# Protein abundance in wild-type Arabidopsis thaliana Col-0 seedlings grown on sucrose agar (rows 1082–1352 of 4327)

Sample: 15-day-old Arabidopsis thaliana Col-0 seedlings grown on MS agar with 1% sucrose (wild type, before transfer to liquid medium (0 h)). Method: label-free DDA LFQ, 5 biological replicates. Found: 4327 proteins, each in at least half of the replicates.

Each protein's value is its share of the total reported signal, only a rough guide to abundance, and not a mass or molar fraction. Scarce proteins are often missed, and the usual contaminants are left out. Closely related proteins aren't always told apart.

| rank | gene | protein name | amount (ppm) |
| --- | --- | --- | --- |
| 1082 | IMDH3 | 3-isopropylmalate dehydrogenase 3, chloroplastic | 100 |
| 1083 | TOC33 | Translocase of chloroplast 33, chloroplastic | 100 |
| 1084 | SPS1 | Sucrose-phosphate synthase 1 | 100 |
| 1085 | CYP26-2 | Peptidyl-prolyl cis-trans isomerase CYP26-2, chloroplastic | 100 |
| 1086 | At3g09350 | Fes1A | 100 |
| 1087 | At1g22410 | Phospho-2-dehydro-3-deoxyheptonate aldolase | 100 |
| 1088 | KPNB1 | Importin subunit beta-1 | 100 |
| 1089 | PSB28 | Photosystem II reaction center PSB28 protein, chloroplastic | 100 |
| 1090 | SQD1 | UDP-sulfoquinovose synthase, chloroplastic | 100 |
| 1091 | At2g21960 | Expressed protein | 100 |
| 1092 | G6PD1 | Glucose-6-phosphate 1-dehydrogenase 1, chloroplastic | 99 |
| 1093 | At1g24050 | At1g24050/T23E23_11 | 99 |
| 1094 | TIC22 | Protein TIC 22, chloroplastic | 99 |
| 1095 | At5g13850 | Nascent polypeptide-associated complex subunit alpha-like protein 3 | 99 |
| 1096 | CYCLASE1 | Cyclase-like protein 1 | 99 |
| 1097 | ABCI7 | Protein ABCI7, chloroplastic | 99 |
| 1098 | At1g72550 | Phenylalanine--tRNA ligase beta subunit, cytoplasmic | 99 |
| 1099 | At1g49750 | At1g49750 | 98 |
| 1100 | GAL1 | Galactokinase | 98 |
| 1101 | SAMC1 | S-adenosylmethionine carrier 1, chloroplastic/mitochondrial | 98 |
| 1102 | GDH1 | Glutamate dehydrogenase 1 | 98 |
| 1103 | IMPL1 | Phosphatase IMPL1, chloroplastic | 98 |
| 1104 | CHLI2 | Magnesium-chelatase subunit ChlI-2, chloroplastic | 98 |
| 1105 | SDH1-1 | Succinate dehydrogenase [ubiquinone] flavoprotein subunit 1, mitochondrial | 98 |
| 1106 | GDPDL3 | Glycerophosphodiester phosphodiesterase GDPDL3 | 98 |
| 1107 | VHA-F | V-type proton ATPase subunit F | 97 |
| 1108 | AT5G37360 |  | 97 |
| 1109 | FTRC | Ferredoxin-thioredoxin reductase catalytic chain, chloroplastic | 97 |
| 1110 | OVA1 | Methionine--tRNA ligase, chloroplastic/mitochondrial | 97 |
| 1111 | RPL32A | Large ribosomal subunit protein eL32z | 97 |
| 1112 | MLP43 | MLP-like protein 43 | 97 |
| 1113 | IGPS | Indole-3-glycerol phosphate synthase, chloroplastic | 96 |
| 1114 | PAB | Protein IN CHLOROPLAST ATPASE BIOGENESIS, chloroplastic | 96 |
| 1115 | NAD7 | NADH dehydrogenase [ubiquinone] iron-sulfur protein 2 | 96 |
| 1116 | DCD | Bifunctional D-cysteine desulfhydrase/1-aminocyclopropane-1-carboxylate deaminase, mitochondrial | 96 |
| 1117 | HXK1 | Hexokinase-1 | 96 |
| 1118 | FKBP19 | Peptidyl-prolyl cis-trans isomerase FKBP19, chloroplastic | 96 |
| 1119 | rpoC2 | DNA-directed RNA polymerase subunit beta'' | 96 |
| 1120 | BGLU18 | Beta-D-glucopyranosyl abscisate beta-glucosidase | 96 |
| 1121 | RPS19A | Small ribosomal subunit protein eS19z | 96 |
| 1122 | HSP70-17 | Heat shock 70 kDa protein 17 | 96 |
| 1123 | QCR7-1/QCR7-2 | Cytochrome b-c1 complex subunit 7-1, mitochondrial | 96 |
| 1124 | PYG7 | Tetratricopeptide repeat domain-containing protein PYG7, chloroplastic | 96 |
| 1125 | HOP2 | Hsp70-Hsp90 organizing protein 2 | 96 |
| 1126 | CHC1 | Clathrin heavy chain 1 | 96 |
| 1127 | STN8 | Serine/threonine-protein kinase STN8, chloroplastic | 95 |
| 1128 | At5g48220 | indole-3-glycerol-phosphate synthase | 95 |
| 1129 | ABCB28 | ABC transporter B family member 28 | 95 |
| 1130 | RPL36C | Large ribosomal subunit protein eL36x | 95 |
| 1131 | AT1G03220 |  | 95 |
| 1132 | DHS1 | Phospho-2-dehydro-3-deoxyheptonate aldolase 1, chloroplastic | 95 |
| 1133 | AT5G36210 |  | 95 |
| 1134 | GLN1-1 | Glutamine synthetase cytosolic isozyme 1-1 | 95 |
| 1135 | ACA4 | Calcium-transporting ATPase 4, plasma membrane-type | 95 |
| 1136 | SKL2 | Probable inactive shikimate kinase like 2, chloroplastic | 94 |
| 1137 | HP30-1 | Chloroplastic import inner membrane translocase subunit HP30-1 | 94 |
| 1138 | At4g19880 | Uncharacterized protein At4g19880 | 94 |
| 1139 | HCF101 | Fe-S cluster assembly factor HCF101, chloroplastic | 94 |
| 1140 | BFRUCT4 | Acid beta-fructofuranosidase 4, vacuolar | 94 |
| 1141 | HINT1 | Adenylylsulfatase HINT1 | 94 |
| 1142 | DHAR2 | Glutathione S-transferase DHAR2 | 94 |
| 1143 | At2g20760 | Clathrin light chain 1 | 94 |
| 1144 | PRS4 | Ribose-phosphate pyrophosphokinase 4 | 94 |
| 1145 | At5g20950 | Beta-D-glucan exohydrolase-like protein | 94 |
| 1146 | At1g01800 | NAD(P)-binding Rossmann-fold superfamily protein | 94 |
| 1147 | At1g60710 | Probable aldo-keto reductase 4 | 93 |
| 1148 | ALDH6B2 | Methylmalonate-semialdehyde dehydrogenase [acylating], mitochondrial | 93 |
| 1149 | ACS | Acetyl-coenzyme A synthetase, chloroplastic/glyoxysomal | 93 |
| 1150 | At1g54500 | At1g54500/F20D21_31 | 93 |
| 1151 | PGD1 | 6-phosphogluconate dehydrogenase, decarboxylating 1, chloroplastic | 93 |
| 1152 | PYRE-F | Uridine 5'-monophosphate synthase | 93 |
| 1153 | UGE1 | Bifunctional UDP-glucose 4-epimerase and UDP-xylose 4-epimerase 1 | 93 |
| 1154 | FLA2 | Fasciclin-like arabinogalactan protein 2 | 92 |
| 1155 | CSP2 | Cold shock protein 2 | 92 |
| 1156 | ANN2 | Annexin D2 | 92 |
| 1157 | At5g23890 | AT5G23890 protein | 92 |
| 1158 | At3g12800 | Peroxisomal 2,4-dienoyl-CoA reductase [(3E)-enoyl-CoA-producing] | 92 |
| 1159 | PP2AA1 | Serine/threonine-protein phosphatase 2A 65 kDa regulatory subunit A alpha isoform | 92 |
| 1160 | FLA1 | Fasciclin-like arabinogalactan protein 1 | 92 |
| 1161 | ACCT2 | Acetyl-CoA acetyltransferase 2 | 92 |
| 1162 | PAP26 | Bifunctional purple acid phosphatase 26 | 92 |
| 1163 | PGDH3 | D-3-phosphoglycerate dehydrogenase 3, chloroplastic | 92 |
| 1164 | FLAP1 | FLUCTUATING-LIGHT-ACCLIMATION protein 1, chloroplastic | 92 |
| 1165 | CYP97A3 | Protein LUTEIN DEFICIENT 5, chloroplastic | 91 |
| 1166 | CML13 | Probable calcium-binding protein CML13 | 91 |
| 1167 | PMD2 | Peroxisomal and mitochondrial division factor 2 | 91 |
| 1168 | FKFBP | 6-phosphofructo-2-kinase/fructose-2,6-bisphosphatase | 91 |
| 1169 | At5g52840 | Probable NADH dehydrogenase [ubiquinone] 1 alpha subcomplex subunit 5, mitochondrial | 91 |
| 1170 | HP30-2 | Chloroplastic import inner membrane translocase subunit HP30-2 | 91 |
| 1171 | ABC1K1 | Protein ACTIVITY OF BC1 COMPLEX KINASE 1, chloroplastic | 91 |
| 1172 | At4g22690 | Putative cytochrome P450 protein | 90 |
| 1173 | GBSS1 | Granule-bound starch synthase 1, chloroplastic/amyloplastic | 90 |
| 1174 | LACS9 | Long chain acyl-CoA synthetase 9, chloroplastic | 90 |
| 1175 | ndhI | NAD(P)H-quinone oxidoreductase subunit I, chloroplastic | 90 |
| 1176 | OEP37 | Outer envelope pore protein 37, chloroplastic | 90 |
| 1177 | PATL3 | Patellin-3 | 90 |
| 1178 | At4g02580 | NADH dehydrogenase [ubiquinone] flavoprotein 2, mitochondrial | 90 |
| 1179 | FAX3 | Protein FATTY ACID EXPORT 3, chloroplastic | 90 |
| 1180 | NQR | NADPH:quinone oxidoreductase | 90 |
| 1181 | At5g19370 | Rhodanese-like/PpiC domain-containing protein 12, chloroplastic | 89 |
| 1182 | At4g21105 | Cytochrome-c oxidase/ electron carrier | 89 |
| 1183 | AT5G16660 |  | 89 |
| 1184 | ndhN | NAD(P)H-quinone oxidoreductase subunit N, chloroplastic | 89 |
| 1185 | RFS6 | Probable galactinol--sucrose galactosyltransferase 6 | 89 |
| 1186 | FPS1 | Farnesyl pyrophosphate synthase 1, mitochondrial | 89 |
| 1187 | ndhM | NAD(P)H-quinone oxidoreductase subunit M, chloroplastic | 89 |
| 1188 | MSRB2 | Peptide methionine sulfoxide reductase B2, chloroplastic | 89 |
| 1189 | TGD2 | Protein TRIGALACTOSYLDIACYLGLYCEROL 2, chloroplastic | 88 |
| 1190 | CYS6 | Cysteine proteinase inhibitor 6 | 88 |
| 1191 | PER71 | Peroxidase 71 | 88 |
| 1192 | SAM2 | S-adenosylmethionine synthase 2 | 88 |
| 1193 | CLMP1 | Protein CLMP1 | 88 |
| 1194 | KIN14A | Kinesin-like protein KIN-14A | 88 |
| 1195 | EIF4A3 | Eukaryotic initiation factor 4A-III homolog | 88 |
| 1196 | At5g11560 | ER membrane protein complex subunit 1 | 88 |
| 1197 | CP31B | RNA-binding protein CP31B, chloroplastic | 88 |
| 1198 | HSP90-6 | Heat shock protein 90-6, mitochondrial | 88 |
| 1199 | ACC1 | Acetyl-CoA carboxylase 1 | 87 |
| 1200 | BON2 | Protein BONZAI 2 | 87 |
| 1201 | At5g19440 | NAD-dependent epimerase/dehydratase domain-containing protein | 87 |
| 1202 | At5g24165 | (thale cress) hypothetical protein | 87 |
| 1203 | AT2G04039 |  | 87 |
| 1204 | NLP3 | Omega-amidase, chloroplastic | 87 |
| 1205 | AT3G46430 |  | 87 |
| 1206 | SS1 | Starch synthase 1, chloroplastic/amyloplastic | 87 |
| 1207 | RPL27B | Large ribosomal subunit protein eL27y | 87 |
| 1208 | PLGG1 | Plastidal glycolate/glycerate translocator 1, chloroplastic | 86 |
| 1209 | PPD3 | PsbP domain-containing protein 3, chloroplastic | 86 |
| 1210 | RPS6 | Small ribosomal subunit protein bS6c | 86 |
| 1211 | FTSZ2-1 | Cell division protein FtsZ homolog 2-1, chloroplastic | 86 |
| 1212 | PAT | Bifunctional aspartate aminotransferase and glutamate/aspartate-prephenate aminotransferase | 86 |
| 1213 | AIR12 | Auxin-induced in root cultures protein 12 | 86 |
| 1214 | ndhU | NAD(P)H-quinone oxidoreductase subunit U, chloroplastic | 86 |
| 1215 | NRS/ER | Bifunctional dTDP-4-dehydrorhamnose 3,5-epimerase/dTDP-4-dehydrorhamnose reductase | 86 |
| 1216 | ECR | Very-long-chain enoyl-CoA reductase | 85 |
| 1217 | RP1 | Pyruvate, phosphate dikinase regulatory protein 1, chloroplastic | 85 |
| 1218 | ASNAP2 | Alpha-soluble NSF attachment protein 2 | 85 |
| 1219 | CER2 | Protein ECERIFERUM 2 | 85 |
| 1220 | At4g13200 | Uncharacterized protein At4g13200, chloroplastic | 85 |
| 1221 | CLC2 | Clathrin light chain 2 | 85 |
| 1222 | NAD-ME1 | NAD-dependent malic enzyme 1, mitochondrial | 84 |
| 1223 | At4g31490 | Coatomer subunit beta-2 | 84 |
| 1224 | At1g48610 | Putative DNA-binding protein At1g48610 | 84 |
| 1225 | At5g10920 | Argininosuccinate lyase, chloroplastic | 84 |
| 1226 | AT1G03230 |  | 84 |
| 1227 | APR2 | 5'-adenylylsulfate reductase 2, chloroplastic | 84 |
| 1228 | At5g43830 | DUF3700 domain-containing protein | 84 |
| 1229 | AT3G44100 |  | 84 |
| 1230 | DGR2 | Protein DUF642 L-GALACTONO-1,4-LACTONE-RESPONSIVE GENE 2 | 83 |
| 1231 | At1g55450 | S-adenosyl-L-methionine-dependent methyltransferases superfamily protein | 83 |
| 1232 | KCR1 | Very-long-chain 3-oxoacyl-CoA reductase 1 | 83 |
| 1233 | At5g47190 | Large ribosomal subunit protein bL19cy | 83 |
| 1234 | FAD6 | Omega-6 fatty acid desaturase, chloroplastic | 83 |
| 1235 | At4g09040 | Uncharacterized protein AT4g09040 | 83 |
| 1236 | CPFTSY | Cell division protein FtsY homolog, chloroplastic | 83 |
| 1237 | At5g55070 | Dihydrolipoyllysine-residue succinyltransferase component of 2-oxoglutarate dehydrogenase complex 1, mitochondrial | 83 |
| 1238 | CYP84A1 | Cytochrome P450 84A1 | 82 |
| 1239 | DEK3 | DEK domain-containing chromatin-associated protein 3 | 82 |
| 1240 | HISN1B | ATP phosphoribosyltransferase 2, chloroplastic | 82 |
| 1241 | TRN1 | Transportin-1 | 82 |
| 1242 | P67 | Pentatricopeptide repeat-containing protein At4g16390, chloroplastic | 82 |
| 1243 | SPPA | Serine protease SPPA, chloroplastic | 82 |
| 1244 | NDC1 | Alternative NAD(P)H-ubiquinone oxidoreductase C1, chloroplastic/mitochondrial | 82 |
| 1245 | RGGA | RGG repeats nuclear RNA binding protein A | 82 |
| 1246 | LKR/SDH | Alpha-aminoadipic semialdehyde synthase | 82 |
| 1247 | GDI1 | Guanosine nucleotide diphosphate dissociation inhibitor 1 | 82 |
| 1248 | FD1 | Ferredoxin-1, chloroplastic | 82 |
| 1249 | At3g43540 | Initiation factor 4F subunit (DUF1350) | 82 |
| 1250 | AHB2 | Anaerobic nitrite reductase AHB2 | 81 |
| 1251 | RPN3A | 26S proteasome non-ATPase regulatory subunit 3 homolog A | 81 |
| 1252 | RGP2 | UDP-arabinopyranose mutase 2 | 81 |
| 1253 | RPL14A | Large ribosomal subunit protein eL14z | 81 |
| 1254 | At2g34040 | Apoptosis inhibitory protein 5 (API5) | 81 |
| 1255 | AIP1-2 | Actin-interacting protein 1-2 | 81 |
| 1256 | XK2 | Xylulose kinase 2 | 80 |
| 1257 | P5CSB | Delta-1-pyrroline-5-carboxylate synthase B | 80 |
| 1258 | RPL5B | Large ribosomal subunit protein uL18y | 80 |
| 1259 | PAO | Pheophorbide a oxygenase, chloroplastic | 80 |
| 1260 | At3g11400 | Eukaryotic translation initiation factor 3 subunit like protein | 80 |
| 1261 | PRP39-1 | Pre-mRNA-processing factor 39-1 | 80 |
| 1262 | At1g10590 | At1g10590/F20B24_1 | 80 |
| 1263 | RPL37AC/RPL37AB | Large ribosomal subunit protein eL43y | 80 |
| 1264 | TIF3K1 | Eukaryotic translation initiation factor 3 subunit K | 80 |
| 1265 | At1g63660 | GMP synthase [glutamine-hydrolyzing] | 80 |
| 1266 | PIFI | Protein POST-ILLUMINATION CHLOROPHYLL FLUORESCENCE INCREASE, chloroplastic | 80 |
| 1267 | At5g47840 | Adenylate kinase 2, chloroplastic | 80 |
| 1268 | AHA11 | ATPase 11, plasma membrane-type | 80 |
| 1269 | ycf4 | Photosystem I assembly protein Ycf4 | 80 |
| 1270 | GGPPS1 | Heterodimeric geranylgeranyl pyrophosphate synthase large subunit 1, chloroplastic | 79 |
| 1271 | NUDT3 | Nudix hydrolase 3 | 79 |
| 1272 | At3g52990 | Pyruvate kinase | 79 |
| 1273 | SDH5 | Succinate dehydrogenase subunit 5, mitochondrial | 79 |
| 1274 | PBC1/PBC2 | Proteasome subunit beta type-3-A | 79 |
| 1275 | DXS | 1-deoxy-D-xylulose-5-phosphate synthase, chloroplastic | 79 |
| 1276 | COX2 | Cytochrome c oxidase subunit 2 | 79 |
| 1277 | PSA3 | Photosystem I assembly factor PSA3, chloroplastic | 79 |
| 1278 | FLA7 | Fasciclin-like arabinogalactan protein 7 | 79 |
| 1279 | RHM1 | Trifunctional UDP-glucose 4,6-dehydratase/UDP-4-keto-6-deoxy-D-glucose 3,5-epimerase/UDP-4-keto-L-rhamnose-reductase RHM1 | 79 |
| 1280 | PPD1 | PsbP domain-containing protein 1, chloroplastic | 78 |
| 1281 | At1g21670 | (thale cress) hypothetical protein | 78 |
| 1282 | MRF3 | MA3 DOMAIN-CONTAINING TRANSLATION REGULATORY FACTOR 3 | 78 |
| 1283 | RPS27A/RPS27B | Small ribosomal subunit protein eS27z | 78 |
| 1284 | UVR8 | Ultraviolet-B receptor UVR8 | 78 |
| 1285 | RBP45B | Polyadenylate-binding protein RBP45B | 78 |
| 1286 | UMK3 | UMP-CMP kinase 3 | 78 |
| 1287 | EGY2 | Probable zinc metalloprotease EGY2, chloroplastic | 78 |
| 1288 | At3g59980 | (thale cress) hypothetical protein | 78 |
| 1289 | AKR2B | Ankyrin repeat domain-containing protein 2B | 78 |
| 1290 | At2g25970 | K Homology domain-containing protein | 78 |
| 1291 | NSP5 | Thiohydroximate-O-sulfate sulfur/sulfate-lyase (nitrile-forming) NSP5 | 78 |
| 1292 | BGAL1 | Beta-galactosidase 1 | 78 |
| 1293 | CHL | Chloroplastic lipocalin | 77 |
| 1294 | At4g33760 | Aspartate--tRNA ligase, chloroplastic/mitochondrial | 77 |
| 1295 | ERD10 | Dehydrin ERD10 | 77 |
| 1296 | At1g43560 | Thioredoxin Y2, chloroplastic | 77 |
| 1297 | At2g20690 | Riboflavin synthase | 77 |
| 1298 | CAT1 | Catalase-1 | 77 |
| 1299 | At4g17830 | Acetylornithine deacetylase | 77 |
| 1300 | COR15B | Protein COLD-REGULATED 15B, chloroplastic | 77 |
| 1301 | APA1 | Aspartic proteinase A1 | 77 |
| 1302 | CHLG | Chlorophyll synthase, chloroplastic | 77 |
| 1303 | U2A' | U2 small nuclear ribonucleoprotein A' | 77 |
| 1304 | At1g21680 | DPP6 N-terminal domain-like protein | 77 |
| 1305 | ADF3 | Actin-depolymerizing factor 3 | 77 |
| 1306 | CAD1 | Probable cinnamyl alcohol dehydrogenase 1 | 77 |
| 1307 | BAM2 | Beta-amylase 2, chloroplastic | 76 |
| 1308 | ISPF | 2-C-methyl-D-erythritol 2,4-cyclodiphosphate synthase, chloroplastic | 76 |
| 1309 | MDAR4 | Monodehydroascorbate reductase 4, peroxisomal | 76 |
| 1310 | CRR41 | Protein CHLORORESPIRATORY REDUCTION 41, chloroplastic | 76 |
| 1311 | AKR4C8 | Aldo-keto reductase family 4 member C8 | 76 |
| 1312 | At4g30140 | GDSL esterase/lipase At4g30140 | 76 |
| 1313 | At5g11420 | BIIDXI-like protein At5g11420 | 76 |
| 1314 | At5g42765 | Uncharacterized protein | 76 |
| 1315 | At5g53850 | Probable bifunctional methylthioribulose-1-phosphate dehydratase/enolase-phosphatase E1 | 76 |
| 1316 | BPA1 | Binding partner of ACD11 1 | 76 |
| 1317 | MFP2 | Peroxisomal fatty acid beta-oxidation multifunctional protein MFP2 | 76 |
| 1318 | At1g56580 | (thale cress) hypothetical protein | 75 |
| 1319 | AT1G36390 |  | 75 |
| 1320 | SAM1 | S-adenosylmethionine synthase 1 | 75 |
| 1321 | At2g30930 | Expressed protein | 75 |
| 1322 | ALDH3F1 | Aldehyde dehydrogenase family 3 member F1 | 75 |
| 1323 | CURT1C | Protein CURVATURE THYLAKOID 1C, chloroplastic | 75 |
| 1324 | At4g29480 | (thale cress) hypothetical protein | 75 |
| 1325 | At5g48480 | Uncharacterized protein At5g48480 | 75 |
| 1326 | IDH5 | Isocitrate dehydrogenase [NAD] catalytic subunit 5, mitochondrial | 75 |
| 1327 | ndhO | NAD(P)H-quinone oxidoreductase subunit O, chloroplastic | 74 |
| 1328 | UGD2 | UDP-glucose 6-dehydrogenase 2 | 74 |
| 1329 | OVA4 | Tryptophan--tRNA ligase, chloroplastic/mitochondrial | 74 |
| 1330 | PPD4 | PsbP domain-containing protein 4, chloroplastic | 74 |
| 1331 | At1g08110 | Lactoylglutathione lyase | 74 |
| 1332 | TOM40-1 | Mitochondrial import receptor subunit TOM40-1 | 74 |
| 1333 | PLAT1 | PLAT domain-containing protein 1 | 74 |
| 1334 | ALDH3I1 | Aldehyde dehydrogenase family 3 member I1, chloroplastic | 74 |
| 1335 | KTI5 | Kunitz trypsin inhibitor 5 | 74 |
| 1336 | MAP65-1 | 65-kDa microtubule-associated protein 1 | 74 |
| 1337 | LHCA5 | Photosystem I chlorophyll a/b-binding protein 5, chloroplastic | 73 |
| 1338 | ACLA-3 | ATP-citrate synthase alpha chain protein 3 | 73 |
| 1339 | CYS4 | Cysteine proteinase inhibitor 4 | 73 |
| 1340 | At3g53180 | Nodulin / glutamate-ammonia ligase-like protein | 73 |
| 1341 | HOP1 | Hsp70-Hsp90 organizing protein 1 | 73 |
| 1342 | UGT74F2 | UDP-glycosyltransferase 74F2 | 72 |
| 1343 | TUBB4 | Tubulin beta-4 chain | 72 |
| 1344 | DJA6 | Chaperone protein dnaJ A6, chloroplastic | 72 |
| 1345 | HDT2 | Histone deacetylase HDT2 | 72 |
| 1346 | PFP-ALPHA1 | Pyrophosphate--fructose 6-phosphate 1-phosphotransferase subunit alpha 1 | 72 |
| 1347 | RPL35 | Large ribosomal subunit protein bL35c | 72 |
| 1348 | ATP1 | Probable pterin-4-alpha-carbinolamine dehydratase, chloroplastic | 72 |
| 1349 | AMI1 | Amidase 1 | 72 |
| 1350 | APP2 | Aminopeptidase P2 | 72 |
| 1351 | RPN10 | 26S proteasome non-ATPase regulatory subunit 4 homolog | 72 |
| 1352 | BXL4 | Beta-D-xylosidase 4 | 72 |